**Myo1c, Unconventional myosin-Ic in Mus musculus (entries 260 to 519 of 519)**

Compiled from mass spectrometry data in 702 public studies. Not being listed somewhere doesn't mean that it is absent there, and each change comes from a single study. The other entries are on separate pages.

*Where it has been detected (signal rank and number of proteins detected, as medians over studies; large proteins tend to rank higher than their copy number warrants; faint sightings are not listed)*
full-grown oocytes: no. 2100 of 3800 (2 studies, 1900 to 2300)
leukemia stem cells: no. 2600 of 6100 (2 studies, 2400 to 2900)
primary hepatocytes: no. 2400 of 4900 (2 studies, 1700 to 3100)
activated splenocytes: no. 2400 of 5000 (1 study)
pelvis: no. 2700 of 6100 (1 study)
pluripotent stem cells: no. 2900 of 7000 (1 study)
somites: no. 3000 of 7500 (1 study)
fetal liver HSPCs: no. 2100 of 3800 (1 study)
hematopoietic progenitor cells: no. 2800 of 6600 (1 study)
Hoxb8-FL cells: no. 1800 of 2600 (1 study)
embryo head: no. 3100 of 7400 (1 study)
head: no. 2700 of 5800 (1 study)
saliva: no. 1900 of 2700 (1 study)
bone marrow monocytes: no. 2300 of 4100 (1 study)
primary neurons: no. 3500 of 9200 (1 study)
femur: no. 2900 of 6200 (1 study)
mammary xenograft tumor (Homo sapiens with Mus musculus): no. 3300 of 8100 (1 study)
cortico-hippocampal neurons: no. 2400 of 4000 (1 study)
hippocampus: no. 3000 of 5800 (13 studies, middle half 2900 to 3300)
natural killer cells: no. 2600 of 4600 (2 studies, 2500 to 2700)
prefrontal cortex: no. 3000 of 6200 (3 studies, 2600 to 3400)
posterior presomitic mesoderm: no. 3300 of 7400 (1 study)
neural stem cells: no. 3000 of 6000 (2 studies, 1600 to 4400)
brain: no. 3000 of 6000 (22 studies, middle half 2100 to 3300)
cerebral cortex: no. 3300 of 6900 (4 studies, 2100 to 4700)
round spermatids: no. 3100 of 6100 (2 studies, 3000 to 3200)
striatum: no. 3500 of 7800 (3 studies, 2800 to 4100)
anterior presomitic mesoderm: no. 3500 of 7500 (1 study)
cerebellum: no. 3200 of 6600 (5 studies, 2400 to 3900)
GT1-7 cells: no. 2500 of 3700 (1 study)
Hoxb8 progenitor cells: no. 3100 of 4800 (1 study)
retina: no. 3800 of 6700 (4 studies, 2900 to 4200)
brainstem: no. 3400 of 5000 (2 studies, 2300 to 4600)
hypothalamus: no. 4000 of 6700 (4 studies, 3700 to 4300)
neural retina: no. 4100 of 6200 (2 studies, 3600 to 4600)

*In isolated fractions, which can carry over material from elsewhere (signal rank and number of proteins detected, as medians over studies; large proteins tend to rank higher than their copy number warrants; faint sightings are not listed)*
placenta, extracellular vesicles: no. 20 of 1200 (1 study)
lung, integral membranes: no. 27 of 2200 (1 study)
dermal microvascular endothelial cells, extracellular vesicles: no. 48 of 3300 (1 study)
lung, extracellular vesicles: no. 58 of 2600 (1 study)
lung, nuclear extract: no. 110 of 7400 (1 study)
4T1 cells, big extracellular vesicles: no. 32 of 620 (1 study)
urinary bladder, integral membranes: no. 58 of 1800 (1 study)
macrophages, ribosomes: no. 57 of 1400 (1 study)
4T1 cells, extracellular vesicles: no. 50 of 1100 (1 study)
MC3T3-E1 cells, matrix vesicles: no. 68 of 1600 (1 study)
splenic dendritic cells, plasma membrane: no. 63 of 1400 (1 study)
kidney, integral membranes: no. 80 of 1700 (1 study)
adipocytes, extracellular vesicles: no. 90 of 1800 (1 study)
E0771 LM2 cells, plasma membrane: no. 130 of 3300 (1 study)
lung, insoluble fraction: no. 100 of 2000 (1 study)
mouse embryonic fibroblasts, extracellular vesicles: no. 47 of 380 (1 study)
4T1 cells, microvesicles: no. 57 of 460 (1 study)
COPI vesicles: no. 68 of 560 (1 study)
TKE2 cells, extracellular vesicles: no. 100 of 1200 (1 study)
lung, soluble fraction: no. 130 of 1900 (1 study)
tail tendon, high salt/SDS extract: no. 100 of 1100 (1 study)
4T1 cells, small extracellular vesicles: no. 180 of 3300 (2 studies, 44 to 310)
heart, decellularized extracellular matrix: no. 180 of 2600 (1 study)
HCA1 hepatocellular carcinoma cells, extracellular vesicles: no. 100 of 560 (1 study)
tail tendon, soluble fraction: no. 220 of 2600 (1 study)
gonadal white adipocytes, culture medium: no. 380 of 6900 (1 study)
sciatic nerve, myelin: no. 150 of 1000 (1 study)
embryonic fibroblasts, membranes: no. 280 of 3700 (1 study)
embryonic stem cells, mitotic chromosomes: no. 260 of 3100 (1 study)
T-cell blasts, T-cell immunological synaptosomes: no. 280 of 3300 (1 study)
K7M2 cells, extracellular vesicles: no. 130 of 700 (1 study)
spleen, integral membranes: no. 240 of 2200 (1 study)
C2C12 cells, nucleus: no. 400 of 5800 (1 study)
brown adipocytes, mitochondria: no. 300 of 3200 (1 study)
kidney, extracted fraction: no. 270 of 2300 (1 study)
C2C12 cells, cytoplasm: no. 480 of 6900 (1 study)
pancreatic ductal adenocarcinoma cells, integrin adhesion complexes: no. 120 of 420 (1 study)
hepatic stellate cells, membranes: no. 370 of 3900 (1 study)
primary myoblasts, cytoplasm: no. 370 of 3800 (1 study)
mesothelial cells, membranes: no. 460 of 6000 (1 study)
brain endothelial cells, extracellular vesicles: no. 420 of 4900 (1 study)
brown adipose tissue, mitochondria: no. 210 of 1200 (5 studies, 120 to 390)
prostate dorsolateral lobe, extracellular matrix: no. 220 of 1200 (1 study)
B16-F10 cells, extracellular vesicles: no. 250 of 1400 (2 studies, 130 to 370)
T-cell blasts, exosomes: no. 370 of 3100 (1 study)
cultured cancer cell lines, extracellular vesicles: no. 250 of 1400 (1 study)
B16-F1R2 cells, extracellular vesicles: no. 260 of 1500 (1 study)
skeletal muscle, insoluble fraction: no. 290 of 1800 (1 study)
skeletal muscle, integral membranes: no. 230 of 1100 (1 study)
RAW264.7 cells, exosomes: no. 200 of 790 (1 study)
heart, mitochondria: no. 320 of 2000 (1 study)
3T3-J2 fibroblasts, culture medium: no. 240 of 1100 (1 study)
small intestinal epithelial cells, membranes: no. 580 of 6400 (1 study)
heart, membranes: no. 460 of 3800 (2 studies, 240 to 680)
brain, RNA-bound proteins (XRNAX): no. 190 of 670 (1 study)
MH-S cells, extracellular vesicles: no. 490 of 4300 (1 study)
iKras PDAC cells, OOPS organic phase: no. 420 of 2600 (1 study)
bone marrow-derived macrophages, phagosomes: no. 380 of 2100 (1 study)
liver, extracellular matrix: no. 470 of 2800 (1 study)
B16-F1 cells, extracellular vesicles: no. 340 of 1500 (1 study)
heart, integral membranes: no. 320 of 1100 (1 study)
kidney tubular epithelial cells, mitochondria: no. 360 of 1400 (1 study)
J774 macrophages, light membranes: no. 560 of 3100 (1 study)
leptotene/zygotene spermatocytes, chromatin: no. 430 of 1700 (1 study)
brain, extracellular vesicles: no. 650 of 3700 (1 study)
MC38 cells, culture medium: no. 450 of 1800 (1 study)
brain endothelial cells, culture medium: no. 490 of 2000 (1 study)
bone marrow-derived dendritic cells, phagosomes: no. 530 of 2300 (1 study)
embryonic fibroblasts, cytoplasm: no. 500 of 2000 (1 study)
spinal cord, insoluble fraction: no. 690 of 3800 (1 study)
bone marrow, membranes: no. 1000 of 8500 (1 study)
GT1-7 cells, light organelle pellet: no. 670 of 3500 (1 study)
GT1-7 cells, mitochondria: no. 720 of 3400 (1 study)
kidney, nuclear extract: no. 1100 of 7200 (1 study)
iKras PDAC cells, RNA-bound proteins (OOPS interface): no. 590 of 2200 (1 study)
mesothelial cells, cytosol: no. 860 of 4200 (1 study)
bone marrow, cytoplasm: no. 1100 of 7300 (1 study)
pancreas, soluble fraction: no. 840 of 4000 (1 study)
small intestinal epithelial cells, cytosol: no. 1100 of 4900 (1 study)
liver, post-nuclear supernatant: no. 990 of 3800 (1 study)
liver, cytoplasm: no. 1400 of 6600 (1 study)
epiblast stem cells, chromatin: no. 1100 of 4000 (1 study)
heart left ventricle, soluble fraction: no. 1100 of 3800 (1 study)
liver, nuclear extract: no. 1500 of 6500 (1 study)
stem cells, chromatin: no. 1300 of 4600 (1 study)
cerebral cortex, synaptoneurosomes: no. 1900 of 8600 (1 study)

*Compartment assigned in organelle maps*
plasma membrane (UniProt gives cytoplasm and nucleus): liver, E14TG2a cells

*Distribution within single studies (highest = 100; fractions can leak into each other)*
blastocyst 100, 2-cell embryo 4, 8-cell embryo 3, morula 2, down to 4-cell embryo 2
right atrium 100, left atrium 97, right ventricle 52, left ventricle 21
glomerular endothelial cells 100, mesangial cells 25, podocytes 19
lung 100, heart 33, spleen 30, kidney 24, down to cerebellum 13
kidney 100, liver 42, brain 17
intestinal smooth muscle 100, intestinal crypt (Paneth cell-enriched) 48, intestinal villus 44
lung 100, kidney 23, spleen 18, thymus 10
blastocyst 100, 8-cell embryo 48, late 2-cell embryo 43, morula 43, down to 4-cell embryo 40
tendon 100, muscle-tendon junction 32, skeletal muscle 23
cultured microglia 100, BV-2 cells 17, microglia 12
kidney 100, liver 43, brain 21
lung 100, gonadal adipose tissue 86, subcutaneous white adipose tissue 59, stomach 31, down to brain 3
sciatic nerve 100, paw skin 42, dorsal root ganglion 26, dorsal spinal cord 3
fractions of neural stem cells: nucleus 100, whole 60, cytosol 43
fractions of 4T1 cells: blebbisomes 100, small extracellular vesicles 78, large extracellular vesicles 45, motile vesicles 40, down to 2800 g pellet 12

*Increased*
blastocyst vs full-grown oocyte — blastocysts from C57BL/6J female x PWK/PhJ male mice, cultured in vitro from 8-cell embryos vs full-grown oocytes of C57BL/6J female mice — 6.7x (n=2)
mTOR inhibitor (5 days) vs normal E4.5 — single pre-implantation mouse embryos — 1.7x (n=4)
CD3/CD28 stimulation for 48 h vs not stimulated, Foxk1 knockout — CD8+ T cells from wild-type mice — 2.6x (n=4)
serum/LIF steady state vs 2iL ground state — mouse E14Tg2a embryonic stem cells — 1.9x (n=3)
2iL to serum/LIF for 1 day vs 2iL — mouse E14Tg2a embryonic stem cells — 3x (n=3)
2iL to serum/LIF for 3 days vs 2iL — mouse E14Tg2a embryonic stem cells — 1.6x (n=3)
2iL to serum/LIF for 7 days vs 2iL — mouse E14Tg2a embryonic stem cells — 1.8x (n=3)
Ctu1 knockout vs control, both with 50 nM rapamycin — mouse EPP2 pancreatic cancer cells with doxycycline-induced Cas9 — 1.7x (n=5)
Elp3 knockout vs control, both with 50 nM rapamycin — mouse EPP2 pancreatic cancer cells with doxycycline-induced Cas9 — 1.9x (n=5)
day 4 neutrophils vs day 0 progenitors, control cells — neutrophils differentiated from mouse Hoxb8 cells for 4 days vs mouse Hoxb8 cell-derived progenitors, before differentiation — 2.4x (n=3)
hepatocyte-specific Atg7 knockout vs control — cytoplasmic fraction of livers from 3-month-old C57BL/6 mice — 1.7x
hepatocyte Atg7 knockout with p62 S351A vs control — cytoplasmic fraction of livers from 3-month-old C57BL/6 mice — 2x
32 °C vs 37 °C, both in 350 mOsm/l medium — quiescent primary lung fibroblasts from mice, grown to confluence in culture — 1.4x (n=2)
IgE and IL-33 vs untreated — cultured primary mouse mast cells — 1.5x (n=4)
cycloheximide vs control — mouse NIH/3T3 fibroblasts — 1.9x (n=4)
postnatal day 15 vs day 10 — oocytes isolated from mouse ovaries — 2.9x (n=6)
cerulein-induced acute pancreatitis vs sham — pancreas of mice — 2.1x (n=6)
24 h 2D culture of primary hepatocytes vs whole liver — primary hepatocytes isolated from liver of adult male C57BL/6NTac mice and 2D-cultured vs liver of adult male C57BL/6NTac mice — 1.8x (n=8)
ERK inhibitor (24 h) vs DMSO — primary myoblasts isolated from mouse gastrocnemius muscle and expanded in culture — 1.9x (n=3)
Pkp2 conditional knockout vs control — right ventricle of mice — 1.4x (n=5)
round spermatids vs late diplotene spermatocytes — sorted male germ cells from mouse testis — 2.5x (n=3)
4 weeks vs 1 week of age — spleen of C57BL/6J mice — 1.8x (n=10)
human aromatase overexpression (AROM+) vs wild type — testis of 11-month-old male mice — 2.4x (n=3)
NHWD870 (4 mg/kg, 3 weeks) vs untreated — testis of six-week-old male C57 mice — 1.5x (n=3)
HDAC1 knockout vs wild type, under classical Th2 polarisation — in vitro polarised CD4+ T cells from spleen and lymph nodes of mice — 1.4x (n=4)

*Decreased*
low-quality vs standard-quality feeder layer, medium at 6 h — conditioned medium of lethally irradiated mouse 3T3-J2 fibroblast feeder cells — 3.3x (n=3)
low-quality vs standard-quality feeder layer, medium at 16 h — conditioned medium of lethally irradiated mouse 3T3-J2 fibroblast feeder cells — 2.6x (n=3)
trametinib plus nintedanib (3 days) vs untreated — secreted proteins in concentrated culture supernatant of mouse 9091 pancreatic cancer cells — 1.8x (n=3)
anti-CD40 + IL-4 (40 h) vs naive — B cells purified from lymph nodes of adult C57BL/6 mice — 2.3x (n=3)
anti-IgM + anti-CD40 (40 h) vs naive — B cells purified from lymph nodes of adult C57BL/6 mice — 1.8x (n=3)
anti-IgM + anti-CD40 + IL-4 (40 h) vs naive — B cells purified from lymph nodes of adult C57BL/6 mice — 2.2x (n=3)
anti-IgM + IL-4 (40 h) vs naive — B cells purified from lymph nodes of adult C57BL/6 mice — 2.2x (n=3)
FOXO inhibitor vs none, both with L-carnitine under mTOR inhibitor for 5 days — single pre-implantation mouse embryos — 1.5x (n=5)
unstable plaque vs healthy plaque-free artery — carotid artery and aortic vessel segments of ApoE-/- C57BL/6J mice on a high-fat diet after tandem stenosis surgery — 1.5x (n=8)
Dot1l knockout vs wild type — mouse CD8 T cells activated and expanded in culture for 8 days — 1.6x (n=4)
day 3 vs day 0 of reprogramming, wild-type — mouse embryonic fibroblasts and early iPSC colonies during reprogramming with Yamanaka factors — 2.6x (n=3)
day 3 vs day 0 of reprogramming, CYLD-deficient — mouse embryonic fibroblasts and early iPSC colonies during reprogramming with Yamanaka factors — 2x (n=3)
cycloheximide (9 h) vs untreated (9 h) — cultured early preimplantation embryos of mice — 2.1x (n=2)
cycloheximide (12 h) vs untreated (12 h) — cultured early preimplantation embryos of mice — 2.3x (n=2)
catalytic-mutant LSD1 (A540E/K662A) rescue vs Lsd1 knockout — mouse CCE embryonic stem cells — 1.4x (n=4)
8 weeks high-fat diet vs 8 weeks regular chow — epididymal visceral white adipose tissue of mice — 4.5x (n=5)
4 weeks high-fat diet then 4 weeks chow vs 8 weeks regular chow — epididymal visceral white adipose tissue of mice — 5x (n=5)
48 h vs 0 h — mouse embryonic stem cell-derived gastruloids — 2.2x (n=3)
72 h vs 0 h — mouse embryonic stem cell-derived gastruloids — 4x (n=3)
96 h vs 0 h — mouse embryonic stem cell-derived gastruloids — 8.6x (n=3)
120 h vs 0 h — mouse embryonic stem cell-derived gastruloids — 7.7x (n=3)
medium from Atg7 knockout adipocytes vs medium from wild type adipocytes, both on high-fat diet — medium conditioned for 24 h by gonadal white adipose tissue adipocytes from high-fat-diet-fed mice — 2.7x (n=4)
Kras G12D induction (doxycycline 24 h) vs uninduced — RNA-crosslinked protein interface fraction (OOPS) of mouse iKras pancreatic ductal adenocarcinoma cells — 1.7x (n=6)
LPS (6 h) vs untreated, in MARCKS knockout cells — immortalized mouse macrophages with CRISPR MARCKS knockout — 1.6x (n=3)
LPS (24 h) vs untreated, in MARCKS knockout cells — immortalized mouse macrophages with CRISPR MARCKS knockout — 1.6x (n=3)
differentiated enterocyte-like state (Wnt inhibition with IWP-2) vs crypt-like state (Wnt stimulation with CHIR99021) — mini-gut organoids grown from mouse Lgr5+ intestinal stem cells in Matrigel — 1.6x (n=3)
differentiated (Wnt inhibition, IWP-2) vs crypt-like (Wnt stimulation, CHIR99021) — mini-gut organoids grown in Matrigel from mouse Lgr5+ intestinal stem cells — 1.6x (n=3)
bleomycin vs saline, in Vcan heterozygous mice — lung tissue of mice — 1.9x (n=3)
bleomycin (21 days) vs PBS, in wild type — lung of adult C57BL/6J mice — 1.4x (n=3)
APP NL-G-F knock-in vs wild type, 12 months old — CD11b-positive microglia isolated from cerebrum of mice — 3x (n=3)
4F mini-oocytes (day 21) vs in vivo fully grown oocytes — oocyte-like cells (mini-oocytes) induced in culture from mouse embryonic stem cells vs fully grown oocytes collected from ovaries of mice — 5.6x (n=3)
monocytic MDSC vs TAM — purified monocytic myeloid-derived suppressor cells differentiated ex vivo from bone marrow of C57BL/6 mice vs ex vivo differentiated bone marrow-derived myeloid cells of C57BL/6 mice cultured in B16F0-MCSF conditioned medium — 6.2x (n=3)
early diplotene vs late pachytene spermatocytes — sorted male germ cells from mouse testis — 2x (n=3)
retinoic acid (36 h) vs untreated — in vitro cultured undifferentiated spermatogonia from mouse testis — 1.4x (n=3)
high-fat diet vs control diet — visceral white adipose tissue of adult male C57BL/6 mice — 1.7x (n=6)

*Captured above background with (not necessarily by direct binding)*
anti-EZH2 pull-down vs IgG control — immunoprecipitates from the cytoplasmic fraction of mouse B16 melanoma cells — quantified only in EZH2 IP (n=3)
anti-mVenus IP of CPEB1-mVenus vs IgG control IP — immunoprecipitates from mouse C2C12 myoblasts transfected with CPEB1-mVenus — quantified only in WT CPEB1 IP (n=2)
GFP-Eps8 pull-down vs GFP alone, both untreated — anti-GFP pull-downs from mouse CAD cells — quantified only in Eps8 untreated (n=5)
GFP-Eps8 pull-down vs GFP alone, both treated with 50 µM CK-666 for 1 h — anti-GFP pull-downs from mouse CAD cells — quantified only in Eps8 CK-666 (n=5)
GFP-Eps8-deltaCAP pull-down vs GFP alone, both DMSO — GFP-trap pull-downs from mouse CAD cells — quantified only in Eps8-dCAP DMSO (n=4)
GFP-Eps8-deltaBUN pull-down vs GFP alone, both DMSO — GFP-trap pull-downs from mouse CAD cells — quantified only in Eps8-dBUN DMSO (n=5)
PI(3,4,5)P3 beads vs control beads — PIP-bead pull-downs from mouse CD4+ T cells — 20x (n=2)
PI(4,5)P2 beads vs control beads — PIP-bead pull-downs from mouse CD4+ T cells — 14x (n=2)
Zbtb2-FLAG pull-down vs untagged wild-type control pull-down — anti-FLAG pull-downs from nuclear lysates of mouse E14 embryonic stem cells grown in serum-LIF for 48 h — 40x (n=3)
wild-type HDAC1-Flag pull-down vs no-rescue control pull-down — anti-FLAG pull-downs from Hdac1/2 double-knockout mouse embryonic stem cells — 4.7x (n=4)
HA ribosome pull-down vs control without HA, after transverse aortic constriction — TRAP eluates from hearts of RiboTag mice — 2.8x (n=4)
TRF2 ChIP vs IgG ChIP — ChIP pull-downs of crosslinked chromatin from mouse liver — 6x (n=4)
APEX2-CCNF biotinylation with biotin-phenol vs without biotin-phenol — streptavidin pull-downs from mouse N2a cells stably expressing myc-APEX2-CCNF — 4x (n=3)
3XFLAG-YAP pull-down vs 3XFLAG-Ruby pull-down — anti-FLAG pull-downs from conditionally immortalized mouse podocytes (hsMPs) expressing 3XFLAG-tagged protein — 4.3x (n=5)
3XFLAG-TAZ pull-down vs 3XFLAG-Ruby pull-down — anti-FLAG pull-downs from conditionally immortalized mouse podocytes (hsMPs) expressing 3XFLAG-tagged protein — 13x (n=5)
B2 SINE 5' fragment RNA pull-down vs biotin-only pull-down — sciatic nerve axoplasm of mice, pulled down with biotinylated RNA — 2.9x (n=3)
B2 SINE 3' fragment RNA pull-down vs biotin-only pull-down — sciatic nerve axoplasm of mice, pulled down with biotinylated RNA — 2.3x (n=3)

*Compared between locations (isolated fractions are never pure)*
big EVs vs small EVs — Mus musculus 4T1 cells — 1.6x higher (n=3)
MoVes vs small EVs — extracellular vesicles from mouse 4T1 breast cancer cells — 1.7x lower (n=3)
brain capillary fraction vs whole brain lysate — Mus musculus — 10x higher (n=4)
isolated brain endothelial cells vs full brain tissue — Mus musculus — 19x higher (n=4)
cerebellum vs frontal cortex — Mus musculus — 1.5x higher (n=8)
GFP-positive interneurons vs GFP-negative cells, both sham — Mus musculus — 1.5x lower (n=6)
dorsal spinal cord vs dorsal root ganglia — Mus musculus — 8.1x lower (n=6)
heart vs skeletal muscle — Mus musculus — 1.8x higher (n=4)
crypt region (Paneth cell-enriched) vs smooth muscle — laser-capture microdissected regions of mouse small intestine — 2x lower (n=3)
kidney vs brain — Mus musculus — 5.7x higher (n=2)
kidney vs brain — Mus musculus — 4.6x higher (n=2)
kidney vs liver, ZT4 — Mus musculus nuclear extract — 1.7x higher (n=3)
kidney vs liver, ZT10 — Mus musculus nuclear extract — 2.5x higher (n=3)
left atrium vs left ventricle — heart tissue of mice — 3.8x higher (n=3)
liver vs brain — Mus musculus — 2.5x higher (n=2)
liver vs brain — Mus musculus — 2x higher (n=2)
lung vs kidney — Mus musculus — 3.1x higher (n=3)
lung vs liver — Mus musculus membranes — 330x higher (n=3)
lung vs liver, ZT7 — Mus musculus nuclear extract — 11x higher (n=3)
lung vs liver, ZT10 — Mus musculus nuclear extract — 18x higher (n=3)
mesangial cells vs endothelial cells — Mus musculus — 4x lower (n=5)
nucleus vs whole cell input — mouse neural stem cells — 1.6x higher (n=4)
nucleus vs cytosol — mouse neural stem cells — 2.2x higher (n=4)
podocytes vs endothelial cells — Mus musculus — 5.1x lower (n=5)
right atrium vs right ventricle — heart tissue of mice — 1.9x higher (n=3)
epithelial cell-enriched fraction vs whole jejunum tissue — Mus musculus — 1.8x lower (n=9)
TIS vs parental cell lysate — Mus musculus T-cell blasts — 10x higher (n=3)
exosomes vs parental cell lysate — Mus musculus T-cell blasts — 11x higher (n=3)
TIS vs parental cell lysate — Mus musculus T-cell blasts — 14x higher (n=3)
exosomes vs parental cell lysate — Mus musculus T-cell blasts — 10x higher (n=3)
tendon vs central muscle — soleus muscle of mice, dissected into parts — 4.4x higher (n=4)
tendon vs muscle-tendon junction — soleus muscle of mice, dissected into parts — 2.9x higher (n=4)
thymus vs spleen — Mus musculus — 2.1x lower (n=3)

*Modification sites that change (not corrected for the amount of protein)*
S1041 phosphorylation (Q9WTI7): chronic insulin vs untreated, both insulin-stimulated — mouse 3T3-L1 adipocytes differentiated in culture — 1.8x lower (n=4)
S1041 phosphorylation (Q9WTI7): TNF vs untreated, both unstimulated — mouse 3T3-L1 adipocytes differentiated in culture — 2.4x lower (n=4)
S408 phosphorylation (Q9WTI7): Fgfr2 lacking exon 18 overexpression vs GFP — mouse NMuMG mammary epithelial cells stably expressing the indicated construct — 1.8x lower (n=4)
S408 phosphorylation (Q9WTI7): Fgfr2 lacking exon 18 vs full-length Fgfr2 — mouse NMuMG mammary epithelial cells stably expressing the indicated construct — 1.6x lower (n=4)
S408 phosphorylation (Q9WTI7): Fgfr2 lacking exon 18 fused to Bicc1 vs full-length Fgfr2 fused to Bicc1 — mouse NMuMG mammary epithelial cells stably expressing the indicated construct — 1.8x lower (n=3)
S536 phosphorylation (Q9WTI7): long-acting glucagon analogue vs vehicle, chow diet — liver of mice — 2.1x higher (n=4)
S815 phosphorylation (Q9WTI7): 450 mOsm/l medium vs 350 mOsm/l control, both at 37 °C — quiescent primary lung fibroblasts from mice, grown to confluence in culture — 1.7x lower (n=2)
S815 phosphorylation (Q9WTI7): 32 °C vs 37 °C, both in 350 mOsm/l medium — quiescent primary lung fibroblasts from mice, grown to confluence in culture — 1.8x lower (n=2)
S864 phosphorylation (Q9WTI7): 32 °C vs 37 °C, both in 350 mOsm/l medium — quiescent primary lung fibroblasts from mice, grown to confluence in culture — 1.5x higher (n=2)
S864 phosphorylation (Q9WTI7): Fgfr2 lacking exon 18 overexpression vs GFP — mouse NMuMG mammary epithelial cells stably expressing the indicated construct — 1.8x lower (n=4)
S864 phosphorylation (Q9WTI7): Fgfr2 lacking exon 18 vs full-length Fgfr2 — mouse NMuMG mammary epithelial cells stably expressing the indicated construct — 1.7x lower (n=4)
S864 phosphorylation (Q9WTI7): Fgfr2 lacking exon 18 fused to Bicc1 vs full-length Fgfr2 fused to Bicc1 — mouse NMuMG mammary epithelial cells stably expressing the indicated construct — 1.9x lower (n=3)
S891 phosphorylation (Q9WTI7): 450 mOsm/l medium vs 350 mOsm/l control, both at 37 °C — quiescent primary lung fibroblasts from mice, grown to confluence in culture — 1.4x lower (n=2)